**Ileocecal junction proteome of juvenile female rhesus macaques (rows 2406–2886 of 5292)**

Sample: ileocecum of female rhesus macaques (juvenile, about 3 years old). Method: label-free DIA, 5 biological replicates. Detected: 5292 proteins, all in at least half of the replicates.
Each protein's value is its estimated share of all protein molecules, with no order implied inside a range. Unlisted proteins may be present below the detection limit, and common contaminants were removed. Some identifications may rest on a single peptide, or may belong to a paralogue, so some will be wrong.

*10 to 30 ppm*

| id | protein name |
| --- | --- |
| A0A0F7J4C8 | Cyclic GMP-AMP synthase |
| A0A1D5Q0H3 |  |
| A0A1D5Q0I4 |  |
| A0A1D5Q0R1 |  |
| A0A1D5Q150 |  |
| A0A1D5Q1T6 |  |
| A0A1D5Q263 |  |
| A0A1D5Q2E5 |  |
| A0A1D5Q2F0 |  |
| A0A1D5Q335 |  |
| A0A1D5Q4D0 |  |
| A0A1D5Q547 |  |
| A0A1D5Q5K4 |  |
| A0A1D5Q699 |  |
| A0A1D5Q6A8 |  |
| A0A1D5Q6M9 |  |
| A0A1D5Q742 |  |
| A0A1D5Q7E8 |  |
| A0A1D5Q7G4 |  |
| A0A1D5Q7V1 |  |
| A0A1D5Q8D4 |  |
| A0A1D5Q8U3 |  |
| A0A1D5Q8Z2 |  |
| A0A1D5Q8Z6 |  |
| A0A1D5QB80 |  |
| A0A1D5QBC4 | RNA-binding protein 3 |
| A0A1D5QED4 |  |
| A0A1D5QEX4 |  |
| A0A1D5QF89 |  |
| A0A1D5QGA5 |  |
| A0A1D5QGH4 | Protein scribble homolog |
| A0A1D5QI80 |  |
| A0A1D5QJW4 |  |
| A0A1D5QKE3 |  |
| A0A1D5QL47 |  |
| A0A1D5QMC0 |  |
| A0A1D5QMK7 |  |
| A0A1D5QQ67 |  |
| A0A1D5QQL8 |  |
| A0A1D5QR02 |  |
| A0A1D5QRK1 |  |
| A0A1D5QSQ9 |  |
| A0A1D5QSX5 |  |
| A0A1D5QTB6 |  |
| A0A1D5QTZ1 |  |
| A0A1D5QUL6 |  |
| A0A1D5QXG4 |  |
| A0A1D5QXI6 |  |
| A0A1D5QYU1 | Selenoprotein P N-terminal domain-containing protein |
| A0A1D5R126 |  |
| A0A1D5R394 | Large ribosomal subunit protein bL27m |
| A0A1D5R5Z3 |  |
| A0A1D5R6V8 |  |
| A0A1D5R724 |  |
| A0A1D5R774 |  |
| A0A1D5R7G8 |  |
| A0A1D5R9T0 |  |
| A0A1D5RAN0 |  |
| A0A1D5RAQ9 |  |
| A0A1D5RB13 |  |
| A0A1D5RCC5 |  |
| A0A1D5RCH0 |  |
| A0A1D5RD87 |  |
| A0A1D5REK6 |  |
| A0A1D5RFU5 |  |
| A0A1D5RGR6 |  |
| A0A1D5RHG2 |  |
| A0A1D5RHL0 |  |
| A0A1D5RHY7 |  |
| A0A1D5RIY4 |  |
| AARS2 | Alanine--tRNA ligase |
| ABCB7 | Iron-sulfur clusters transporter ABCB7, mitochondrial |
| ABHD16A | Phosphatidylserine lipase ABHD16A |
| ABLIM1 | Actin binding LIM protein 1 |
| ACBD3 | Golgi resident protein GCP60 |
| ACP5 | Tartrate-resistant acid phosphatase type 5 |
| ACSL1 | Long-chain-fatty-acid--CoA ligase |
| ACSL4 | long-chain-fatty-acid--CoA ligase |
| ACTL6A | Actin-like protein 6A |
| ADA | Adenosine deaminase |
| ADPGK | ADP-dependent glucokinase |
| AGO1 | Protein argonaute-1 |
| ALDH3A1 | Aldehyde dehydrogenase |
| ANK2 | Ankyrin 2 |
| ANKFY1 | Rabankyrin-5 |
| ANO6 | Anoctamin |
| ANPEP | Aminopeptidase |
| AP1S2 | AP complex subunit sigma |
| APIP | Methylthioribulose-1-phosphate dehydratase |
| ARHGAP17 | Rho GTPase-activating protein 17 |
| ARHGEF1 | Rho guanine nucleotide exchange factor 1 |
| ARHGEF2 | Rho guanine nucleotide exchange factor 2 |
| ARHGEF6 | Rho guanine nucleotide exchange factor 6 |
| ASF1A | Anti-silencing function 1A histone chaperone |
| ATL1 | Atlastin-1 |
| ATP6V1H | V-type proton ATPase subunit H |
| BABAM2 | BRISC and BRCA1-A complex member 2 |
| BACE2 | Beta-secretase 2 |
| BAG3 | BAG family molecular chaperone regulator 3 |
| BCKDHB | 3-methyl-2-oxobutanoate dehydrogenase (2-methylpropanoyl-transferring) |
| BIN2 | Bridging integrator 2 |
| C9 | Complement component C9 |
| CAB39 | Calcium-binding protein 39 |
| CACNA2D1 | Voltage-dependent calcium channel subunit alpha-2/delta-1 |
| CAPN5 | Calpain-5 |
| CARS2 | Probable cysteine--tRNA ligase, mitochondrial |
| CAV2 | Caveolin |
| CCAR1 | Cell division cycle and apoptosis regulator protein 1 |
| CCDC25 | Coiled-coil domain-containing protein 25 |
| CD163L1 | CD163 molecule like 1 |
| CD177 | CD177 molecule |
| CD2BP2 | CD2 cytoplasmic tail binding protein 2 |
| CD55 | Complement decay-accelerating factor |
| CELF2 | CUGBP Elav-like family member 2 |
| CENPV | Centromere protein V |
| CHD4 | Chromodomain-helicase-DNA-binding protein 4 |
| CHGB | Secretogranin-1 |
| CHMP2B | Charged multivesicular body protein 2B |
| CHMP4C | Charged multivesicular body protein 4C |
| CHORDC1 | Cysteine and histidine-rich domain-containing protein 1 |
| CHP1 | Calcineurin like EF-hand protein 1 |
| CHPT1 | Cholinephosphotransferase 1 |
| CKAP4 | Cytoskeleton-associated protein 4 |
| CLPTM1 | CLPTM1 regulator of GABA type A receptor forward trafficking |
| CNOT1 | CCR4-NOT transcription complex subunit 1 |
| CNPY4 | Canopy FGF signaling regulator 4 |
| COASY | Bifunctional coenzyme A synthase |
| COMMD1 | COMM domain-containing protein 1 |
| COPE | Coatomer subunit epsilon |
| CORO7 | Coronin |
| COX16 | Cytochrome c oxidase assembly protein COX16 homolog, mitochondrial |
| CPD | Carboxypeptidase D |
| CPT2 | Carnitine O-palmitoyltransferase 2, mitochondrial |
| CREB1 | cAMP responsive element binding protein 1 |
| CRKL | Crk-like protein |
| CSRP2 | Cysteine and glycine-rich protein 2 |
| CSTF2T | Cleavage stimulation factor subunit 2 tau variant |
| CTBP2 | C-terminal-binding protein 2 |
| CTSS | Cathepsin K |
| CYBB | NADPH oxidase 2 |
| D2HGDH | D-2-hydroxyglutarate dehydrogenase, mitochondrial |
| DARS2 | Aspartate--tRNA ligase, mitochondrial |
| DBN1 | Drebrin |
| DCUN1D1 | DCN1-like protein |
| DDX46 | Probable ATP-dependent RNA helicase DDX46 |
| DENND2B | DENN domain containing 2B |
| DGKA | Diacylglycerol kinase |
| DGUOK | Deoxyguanosine kinase |
| DHRS7 | Dehydrogenase/reductase 7 |
| DKC1 | H/ACA ribonucleoprotein complex subunit DKC1 |
| DNAJC19 | Mitochondrial import inner membrane translocase subunit TIM14 |
| DNAJC9 | DnaJ homolog subfamily C member 9 |
| DOCK5 | Dedicator of cytokinesis 5 |
| DPP4 | Dipeptidyl peptidase 4 |
| DRG1 | Developmentally regulated GTP binding protein 1 |
| DTD1 | D-aminoacyl-tRNA deacylase |
| DUOX2 | NAD(P)H oxidase (H2O2-forming) |
| ECI2 | Delta(3)-Delta(2)-enoyl-CoA isomerase |
| ECM1 | Extracellular matrix protein 1 |
| EDC4 | Enhancer of mRNA-decapping protein 4 |
| EEA1 | Early endosome antigen 1 |
| EGK_00146 | HSac2 domain-containing protein |
| EGK_00637 | Phosphopantothenate--cysteine ligase |
| EGK_00826 | Cytochrome P450 2J2 |
| EGK_01080 | UDENN domain-containing protein |
| EGK_02655 | Unc-112-related protein 1 |
| EGK_03970 | Acyl-CoA synthetase short-chain family member 3, mitochondrial |
| EGK_04089 | Apoptotic protease-activating factor 1 |
| EGK_05496 | C-type lectin domain-containing protein |
| EGK_05526 | Saposin B-type domain-containing protein |
| EGK_06286 | Protein FAM180B |
| EGK_06290 | RRM domain-containing protein |
| EGK_06509 | Olfactomedin-like protein 1 |
| EGK_07132 | 39S ribosomal protein L41, mitochondrial |
| EGK_07671 | 28S ribosomal protein S36, mitochondrial |
| EGK_08529 | ABC-type glutathione-S-conjugate transporter |
| EGK_08755 | Cytochrome c oxidase assembly factor 3 |
| EGK_08879 | Platelet endothelial cell adhesion molecule |
| EGK_10000 | Thyroid receptor-interacting protein 10 |
| EGK_10470 | Lipolysis-stimulated lipoprotein receptor |
| EGK_10893 | Reticulocalbin-3 |
| EGK_11038 | Leukocyte receptor cluster member 4 |
| EGK_12823 | Ubiquinone biosynthesis protein |
| EGK_13214 | Trefoil factor 2 |
| EGK_13649 | Argininosuccinate lyase |
| EGK_13993 | Immediate early response 3-interacting protein 1 |
| EGK_14564 | Histone H2B |
| EGK_16678 | Stabilin-1 |
| EGK_16711 | Aminopeptidase |
| EGK_18257 | Cell cycle control protein |
| EGK_18655 | Beta-defensin 1 |
| EGK_20314 | SH3 domain-containing kinase-binding protein 1 |
| EGK_21338 | Ig-like domain-containing protein |
| EGK_21395 | Ig-like domain-containing protein |
| EIF3M | Eukaryotic translation initiation factor 3 subunit M |
| ELANE | Elastase, neutrophil expressed |
| EMC1 | ER membrane protein complex subunit 1 |
| ENDOD1 | Endonuclease domain containing 1 |
| ENTPD5 | nucleoside diphosphate phosphatase |
| EPHX2 | Bifunctional epoxide hydrolase 2 |
| EPS15 | Epidermal growth factor receptor pathway substrate 15 |
| ERAL1 | GTPase Era, mitochondrial |
| EXOSC6 | Exosome complex component MTR3 |
| F6PU89 |  |
| F6Q1W7 |  |
| F6R5H2 |  |
| F6RPS6 |  |
| F6RUW5 |  |
| F6S2N2 |  |
| F6SMC2 |  |
| F6T360 |  |
| F6T624 |  |
| F6T9P0 |  |
| F6U188 |  |
| F6UW16 |  |
| F6W6B2 | Ig-like domain-containing protein |
| F6WLR7 |  |
| F6XLX1 |  |
| F6XVV5 |  |
| F6XY31 |  |
| F6YUM0 |  |
| F7B2E3 |  |
| F7B2W8 |  |
| F7EHJ7 |  |
| F7EXE0 |  |
| F7FLB4 |  |
| F7FMR7 |  |
| F7GVF3 |  |
| F7GWU2 |  |
| F7GXQ7 |  |
| F7GZB2 |  |
| F7H5B5 |  |
| FAF2 | FAS-associated factor 2 |
| FAM114A1 | Family with sequence similarity 114 member A1 |
| FAM98A | Family with sequence similarity 98 member A |
| FAM98B | Family with sequence similarity 98 member B |
| FARP1 | FERM, ARHGEF and pleckstrin domain-containing protein 1 |
| FBLIM1 | Filamin-binding LIM protein 1 |
| FEN1 | Flap endonuclease 1 |
| FERMT3 | FERM domain containing kindlin 3 |
| FKBP9 | peptidylprolyl isomerase |
| FLAD1 | FAD synthase |
| FMOD | Fibromodulin |
| FNBP1L | Protein Dr1 |
| FOLR2 | Folate receptor beta |
| G3BP1 | Ras GTPase-activating protein-binding protein 1 |
| G7MIC8 |  |
| G7NGU1 |  |
| GAA | Lysosomal alpha-glucosidase |
| GALT | Galactose-1-phosphate uridylyltransferase |
| GAMT | Guanidinoacetate N-methyltransferase |
| GATAD2B | GATA zinc finger domain containing 2B |
| GBE1 | 1,4-alpha-glucan-branching enzyme |
| GBP1 | Interferon-induced guanylate-binding protein 1 |
| GCLM | Glutamate--cysteine ligase regulatory subunit |
| GIMAP5 | GTPase, IMAP family member 5 |
| GIPC1 | GIPC PDZ domain containing family member 1 |
| GIT1 | GIT ArfGAP 1 |
| GIT2 | GIT ArfGAP 2 |
| GLS2 | glutaminase |
| GLYR1 | Cytokine-like nuclear factor N-PAC |
| GMPR | GMP reductase |
| GPHN | Gephyrin |
| GPX4 | Glutathione peroxidase |
| GZMA | Granzyme A |
| H9H2S9 | Ig-like domain-containing protein |
| H9H3N2 |  |
| H9H423 |  |
| HAAO | 3-hydroxyanthranilate 3,4-dioxygenase |
| HCFC1 | Host cell factor 1 |
| HDHD3 | Haloacid dehalogenase-like hydrolase domain-containing protein 3 |
| HIF1AN | Hypoxia-inducible factor 1-alpha inhibitor |
| HK3 | Hexokinase-3 |
| HTATIP2 | Protein arginine N-methyltransferase 3 |
| HVCN1 | Voltage-gated hydrogen channel 1 |
| I2CYA0 |  |
| ICMT | Protein-S-isoprenylcysteine O-methyltransferase |
| IDE | Insulin-degrading enzyme |
| IL16 | Pro-interleukin-16 |
| IMPA1 | Inositol-1-monophosphatase |
| IMPA2 | Inositol-1-monophosphatase |
| IRF3 | Interferon regulatory factor 3 |
| ISLR | Immunoglobulin superfamily containing leucine-rich repeat protein |
| ITGA9 | Integrin alpha-9 |
| KANK1 | KN motif and ankyrin repeat domains 1 |
| KIF13B | Kinesin family member 13B |
| KLC4 | Kinesin light chain |
| KNG1 | Kininogen 1 |
| KRTCAP2 | Dolichyl-diphosphooligosaccharide--protein glycosyltransferase subunit KCP2 |
| KTN1 | Kinectin 1 |
| LAD1 | Ladinin-1 |
| LAMTOR1 | Ragulator complex protein LAMTOR1 |
| LANCL2 | LanC-like protein 2 |
| LETM1 | Mitochondrial proton/calcium exchanger protein |
| LNPK | Endoplasmic reticulum junction formation protein lunapark |
| LOC100425930 | Tryptase delta 1 |
| LOC100429346 | Tubulin gamma chain |
| LOC100430373 | Peptidyl-prolyl cis-trans isomerase |
| LOC702827 | Gamma-aminobutyric acid receptor-associated protein |
| LRRFIP1 | Leucine-rich repeat flightless-interacting protein 1 isoform 5 |
| LRRFIP2 | Leucine-rich repeat flightless-interacting protein 2 |
| LSS | Terpene cyclase/mutase family member |
| LUC7L | LUC7 like |
| M6PR | Cation-dependent mannose-6-phosphate receptor |
| MACROD1 | MACRO domain-containing protein 1 |
| Mamu-DPB1 | MHC class II protein |
| MAP1S | Microtubule-associated protein 1S |
| MAP2K6 | mitogen-activated protein kinase kinase |
| MARK2 | Serine/threonine-protein kinase MARK2 |
| MATN2 | Matrilin-2 |
| MCAT | Malonyl-CoA-acyl carrier protein transacylase, mitochondrial |
| MECP2 | Methyl-CpG-binding protein 2 |
| MECR | Enoyl-[acyl-carrier-protein] reductase, mitochondrial |
| METAP1 | Methionine aminopeptidase |
| MGAT2 | Alpha-1,6-mannosyl-glycoprotein 2-beta-N-acetylglucosaminyltransferase |
| MGMT | Methylated-DNA--protein-cysteine methyltransferase |
| MICAL1 | [F-actin]-monooxygenase MICAL1 |
| MPEG1 | Macrophage-expressed gene 1 protein |
| MPP1 | 55 kDa erythrocyte membrane protein |
| MRC1 | Macrophage mannose receptor 1 |
| MRC2 | C-type mannose receptor 2 |
| MRPL10 | Large ribosomal subunit protein uL10m |
| MRPL19 | Large ribosomal subunit protein bL19m |
| MRPL28 | Large ribosomal subunit protein bL28m |
| MRPL4 | Large ribosomal subunit protein uL4m |
| MRPL46 | Large ribosomal subunit protein mL46 |
| MRPL49 | Large ribosomal subunit protein mL49 |
| MRPL53 | Large ribosomal subunit protein mL53 |
| MRPL9 | Large ribosomal subunit protein bL9m |
| MRPS11 | Small ribosomal subunit protein uS11m |
| MRPS17 | Small ribosomal subunit protein uS17m |
| MRPS24 | Upregulator of cell proliferation |
| MRPS28 | Mitochondrial ribosomal protein S28 |
| MRPS35 | 28S ribosomal protein S35, mitochondrial isoform 1 |
| MTDH | Metadherin |
| MTX2 | Metaxin-2 |
| MYG1 | MYG1 exonuclease |
| MYO18A | Unconventional myosin-XVIIIa |
| NAE1 | NEDD8-activating enzyme E1 regulatory subunit |
| NARS2 | Asparaginyl-tRNA synthetase |
| NCK1 | Cytoplasmic protein |
| NCS1 | Neuronal calcium sensor 1 |
| NDUFAF3 | NADH dehydrogenase [ubiquinone] 1 alpha subcomplex assembly factor 3 |
| NDUFB7 | NADH dehydrogenase [ubiquinone] 1 beta subcomplex subunit 7 |
| NDUFV3 | NADH:ubiquinone oxidoreductase subunit V3 |
| NECAP2 | NECAP endocytosis associated 2 |
| NEMF | Ribosome quality control complex subunit NEMF |
| NHP2 | H/ACA ribonucleoprotein complex subunit 2 |
| NOP10 | H/ACA ribonucleoprotein complex subunit 3 |
| NPLOC4 | Nuclear protein localization protein 4 homolog |
| NUDT2 | Bis(5'-nucleosyl)-tetraphosphatase [asymmetrical] |
| NUP210 | Nuclear pore membrane glycoprotein 210 |
| NUP43 | Nucleoporin 43 |
| NUP50 | Nuclear pore complex protein Nup50 |
| NXN | Nucleoredoxin |
| OLFML3 | Homeodomain interacting protein kinase 1 |
| OSBP | Oxysterol-binding protein |
| P2RX1 | P2X purinoceptor |
| PALM2AKAP2 | PALM2 and AKAP2 fusion |
| PAM | Peptidylglycine alpha-amidating monooxygenase |
| PARP3 | Poly [ADP-ribose] polymerase |
| PC | Pyruvate carboxylase |
| PDK3 | Protein-serine/threonine kinase |
| PDS5A | PDS5 cohesin associated factor A |
| PDS5B | PDS5 cohesin associated factor B |
| PDXK | Pyridoxal kinase |
| PDZD11 | PDZ domain-containing protein 11 |
| PEA15 | Astrocytic phosphoprotein PEA-15 |
| PGM3 | Phosphoacetylglucosamine mutase |
| PIP4K2C | Phosphatidylinositol 5-phosphate 4-kinase type-2 gamma |
| PLAA | Phospholipase A-2-activating protein |
| PLCB4 | 1-phosphatidylinositol 4,5-bisphosphate phosphodiesterase |
| PLEKHA6 | Pleckstrin homology domain containing A6 |
| PLEKHF1 | Pleckstrin homology domain-containing family F member 1 |
| PLGRKT | Plasminogen receptor with a C-terminal lysine |
| PLSCR4 | Phospholipid scramblase |
| POLDIP3 | Polymerase delta-interacting protein 3 |
| POLR2D | DNA-directed RNA polymerase II subunit RPB4 |
| PPME1 | Protein phosphatase methylesterase 1 |
| PPP2R2A | Serine/threonine-protein phosphatase 2A 55 kDa regulatory subunit B |
| PRKAR2B | Protein kinase cAMP-dependent type II regulatory subunit beta |
| PRPF31 | U4/U6 small nuclear ribonucleoprotein Prp31 |
| PRPSAP1 | Phosphoribosyl pyrophosphate synthase-associated protein 1 |
| PRXL2A | Peroxiredoxin-like 2A |
| PSMB5 | Proteasome subunit beta |
| PSMC5 | 26S proteasome regulatory subunit 8 |
| PSMD7 | 26S proteasome non-ATPase regulatory subunit 7 |
| PTBP3 | Polypyrimidine tract-binding protein 3 |
| PTCD2 | Pentatricopeptide repeat-containing protein 2, mitochondrial |
| PTER | N-acetyltaurine hydrolase |
| PTK7 | Inactive tyrosine-protein kinase 7 |
| PTPN11 | Tyrosine-protein phosphatase non-receptor type |
| PTPRCAP | Protein tyrosine phosphatase receptor type C associated protein |
| RAB3GAP2 | RAB3 GTPase activating non-catalytic protein subunit 2 |
| RAB9A | small monomeric GTPase |
| RABL6 | RAB, member RAS onco family like 6 |
| RAD54L2 | Helicase ARIP4 |
| RAP2B | Ras-related protein Rap-2 |
| RAPGEF2 | Rap guanine nucleotide exchange factor 2 |
| RDH11 | NADP-retinol dehydrogenase |
| RFC2 | Replication factor C subunit 2 |
| RFC4 | Replication factor C subunit 4 |
| RGN | Regucalcin |
| RNF126 | E3 ubiquitin-protein ligase RNF126 |
| RNMTL1 | RNA methyltransferase-like protein 1 |
| RP2 | Protein XRP2 |
| RSL1D1 | Ribosomal L1 domain-containing protein 1 |
| S100A13 | Protein S100-A13 |
| SAMD9L | Sterile alpha motif domain-containing protein 9-like |
| SATB2 | DNA-binding protein SATB |
| SCGN | Secretagogin |
| SCPEP1 | Carboxypeptidase |
| SCRN1 | Secernin-1 isoform a |
| SCRN2 | Secernin-2 |
| SEC11C | Signal peptidase complex catalytic subunit SEC11 |
| SEC24B | SEC24 homolog B, COPII coat complex component |
| SEC24D | SEC24 homolog D, COPII coat complex component |
| SERPINF1 | Serpin family F member 1 |
| SLC27A2 | long-chain-fatty-acid--CoA ligase |
| SLC39A11 | Zinc transporter ZIP11 |
| SLC44A1 | Choline transporter-like protein |
| SLC9A3R2 | Na(+)/H(+) exchange regulatory cofactor NHE-RF2 isoform a |
| SMAP1 | Succinate dehydrogenase complex assembly factor 4 |
| SMC3 | Structural maintenance of chromosomes protein |
| SMPX | Small muscular protein |
| SMU1 | WD40 repeat-containing protein SMU1 |
| SNAP23 | Synaptosomal-associated protein |
| SNRNP40 | U5 small nuclear ribonucleoprotein 40 kDa protein |
| SNRPE | Small nuclear ribonucleoprotein E |
| SP140 | SP140 nuclear body protein |
| SRP72 | Signal recognition particle 72 |
| STAMBP | STAM-binding protein |
| STAT5A | Signal transducer and activator of transcription |
| STK10 | non-specific serine/threonine protein kinase |
| STON2 | Stonin-2 |
| STRIP1 | Striatin-interacting protein 1 |
| STX4 | Syntaxin-4 |
| SUPT4H1 | Transcription elongation factor SPT4 |
| SWAP70 | Switch-associated protein 70 |
| TAF15 | TATA-box binding protein associated factor 15 |
| TAP1 | Antigen peptide transporter 1 |
| TBC1D13 | TBC1 domain family member 13 |
| TBC1D8B | TBC1 domain family member 8B |
| TCERG1 | Transcription elongation regulator 1 |
| TIA1 | TIA1 cytotoxic granule associated RNA binding protein |
| TIMM21 | Mitochondrial import inner membrane translocase subunit Tim21 |
| TIMM22 | Mitochondrial import inner membrane translocase subunit TIM22 |
| TIMM44 | Mitochondrial import inner membrane translocase subunit TIM44 |
| TJP1 | Zona occludens protein 1 |
| TMED4 | Transmembrane emp24 domain-containing protein 4 |
| TMEM245 | Transmembrane protein 245 |
| TMEM258 | Dolichyl-diphosphooligosaccharide-protein glycosyltransferase subunit TMEM258 |
| TMX1 | Thioredoxin-related transmembrane protein 1 |
| TNIK | non-specific serine/threonine protein kinase |
| TOR1AIP2 | Torsin A interacting protein 2 |
| TRIM21 | E3 ubiquitin-protein ligase TRIM21 |
| TRIM25 | E3 ubiquitin/ISG15 ligase TRIM25 |
| TRNT1 | CCA tRNA nucleotidyltransferase 1, mitochondrial |
| TRPM7 | Signal peptide peptidase-like 2A |
| TSPAN13 | Tetraspanin-13 |
| TTC1 | Tetratricopeptide repeat protein 1 |
| TXNRD2 | thioredoxin-disulfide reductase (NADPH) |
| UBA3 | NEDD8-activating enzyme E1 catalytic subunit |
| UBE2D4 | E2 ubiquitin-conjugating enzyme |
| UBLCP1 | Ubiquitin-like domain-containing CTD phosphatase 1 |
| UBQLN1 | Ubiquilin 1 |
| UCHL5 | ubiquitinyl hydrolase 1 |
| UROD | Uroporphyrinogen decarboxylase |
| UTRN | Utrophin |
| VAMP3 | Vesicle associated membrane protein 3 |
| VIPAS39 | Spermatogenesis-defective protein 39 homolog |
| VIRMA | Vir like m6A methyltransferase associated |
| VPS4A | Beta-2-syntrophin |
| VWA5A | von Willebrand factor A domain-containing protein 5A |
| WBP2 | WW domain binding protein 2 |
| WFS1 | Wolframin |
| WIPF2 | WAS/WASL-interacting protein family member 2 |
| YAP1 | Yes1 associated transcriptional regulator |
| YBX3 | Y-box binding protein 3 |
| YLPM1 | YLP motif-containing protein 1 |
| ZMPSTE24 | CAAX prenyl protease |